Title: Homo sapiens EID1 EP300-interacting inhibitor of differentiation 1

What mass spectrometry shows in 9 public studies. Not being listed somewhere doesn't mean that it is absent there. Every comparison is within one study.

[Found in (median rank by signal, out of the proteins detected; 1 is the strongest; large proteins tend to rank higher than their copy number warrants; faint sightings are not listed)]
MD55A3 cells — no. 4500 of 7700 (1 study)

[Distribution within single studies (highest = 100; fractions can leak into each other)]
HCC38 cells 100, T47D cells 93, MDA-MB-157 cells 91, CAL-51 cells 73, down to SUM149PT cells 49

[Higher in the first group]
MG132 vs untreated, in wild type — cytosolic fraction of human HEK293 cells — quantified only in WT MG132 (n=3)
MG132 vs untreated, in Tim8b knockout — cytosolic fraction of human HEK293 cells — quantified only in Tim8b KO MG132 (n=3)
MG132 vs DMSO in complete medium — human HEK293T cells — 6.5-fold (n=4)
MLN4924 vs DMSO in complete medium — human HEK293T cells — 5.9-fold (n=4)
MG132 vs DMSO in cysteine-free medium — human HEK293T cells — 16-fold (n=4)
MLN4924 vs DMSO in cysteine-free medium — human HEK293T cells — 6.5-fold (n=4)
MG132 (from 2 h after infection) vs no MG132, in vaccinia virus infection at 12 h — human HFFF-TERT fibroblasts — 14-fold (n=3)
elesclomol with CuCl2 vs vehicle (DMSO) — human HT-1080 fibrosarcoma cells — 4.8-fold (n=3)
8 uM Bortezomib (4 h) vs untreated, proliferative cells — human IMR90 lung fibroblasts — 8.4-fold (n=4)
8 uM Bortezomib (4 h) vs untreated, senescent cells — human IMR90 lung fibroblasts — 7.3-fold (n=4)
100 nM carfilzomib (4 h) vs DMSO — human OPM2 multiple myeloma cells — 5.8-fold (n=3)
3 nM carfilzomib (16 h) vs DMSO — human OPM2 multiple myeloma cells — 2.5-fold (n=3)

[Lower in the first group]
MVA infection (4 h) vs mock-infected (4 h) — PMA-differentiated human THP-1 macrophages — 2-fold (n=2)
MVA infection (12 h) vs mock-infected (12 h) — PMA-differentiated human THP-1 macrophages — 3.1-fold (n=2)
MVA infection with cytosine arabinoside (12 h) vs mock-infected (12 h) — PMA-differentiated human THP-1 macrophages — 2.5-fold (n=2)
heat-inactivated MVA (12 h) vs mock-infected (12 h) — PMA-differentiated human THP-1 macrophages — 1.7-fold (n=2)